**At1g68590, Small ribosomal subunit protein cS23z in Arabidopsis thaliana**

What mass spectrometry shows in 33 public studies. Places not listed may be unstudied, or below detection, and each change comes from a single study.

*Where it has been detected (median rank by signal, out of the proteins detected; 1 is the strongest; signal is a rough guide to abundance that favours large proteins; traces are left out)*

- whole plant | #750 of 4900 (3 studies, 660 to 900)
- leaf | #610 of 3000 (9 studies, middle half 440 to 1000)
- seedling | #900 of 4100 (10 studies, middle half 550 to 1800)
- shoot | #1100 of 3800 (2 studies, 830 to 1300)
- rosette | #1600 of 2500 (3 studies, 620 to 3200)

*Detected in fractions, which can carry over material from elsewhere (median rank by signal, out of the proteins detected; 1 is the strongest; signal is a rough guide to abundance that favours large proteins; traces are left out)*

- chloroplasts | #540 of 3700 (1 study)
- leaf, thylakoid membranes | #460 of 1600 (2 studies, 320 to 600)

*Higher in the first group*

- clpc1 mutant vs wild type [seedlings of Arabidopsis thaliana Col-0]: 1.6x (n=3)

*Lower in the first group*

- ciaf1-1 mutant vs wild type Col-0 [leaves of mature rosette of Arabidopsis thaliana]: 1.3x (n=2)
- iron deficiency vs control [rosette leaves of hydroponically grown Arabidopsis thaliana Col-0 plants]: 1.6x (n=4)
- simultaneous copper and iron deficiency vs control [rosette leaves of hydroponically grown Arabidopsis thaliana Col-0 plants]: 2.8x (n=4)
- pNHP1 line vs wild type [leaves of 28-day-old Arabidopsis thaliana plants]: 1.7x (n=3)
- gnat7 knockout vs wild type [rosette leaves of 7-week-old Arabidopsis thaliana Col-0 plants grown in short days]: 1.6x (n=4)
- snap33-1 mutant vs wild type [12-day-old Arabidopsis thaliana seedlings]: 1.6x (n=3)
- lincomycin vs untreated, in Col-0 [6-day-old Arabidopsis thaliana Col-0 seedlings]: quantified only in Col-0 control (n=3)
- nitrogen starvation vs control with nitrogen [Arabidopsis thaliana Col-0 plants]: 2.2x (n=4)
- nitrogen starvation vs control with nitrogen, in atg5 knockout [Arabidopsis thaliana plants]: 4.8x (n=4)
- nitrogen starvation vs control with nitrogen, in atg7 knockout [Arabidopsis thaliana plants]: 5.5x (n=4)
- nitrogen starvation vs control with nitrogen, in atg8 nine-gene mutant [Arabidopsis thaliana plants]: 3.8x (n=4)

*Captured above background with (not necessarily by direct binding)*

- YFP-RH3 pull-down vs untransformed control, Pst DC3000 (HopZ1a) inoculated [anti-GFP pull-downs from leaves of adult Arabidopsis thaliana plants inoculated with Pseudomonas syringae pv. tomato DC3000 (HopZ1a)]: quantified only in RH3 HopZ1a (n=3)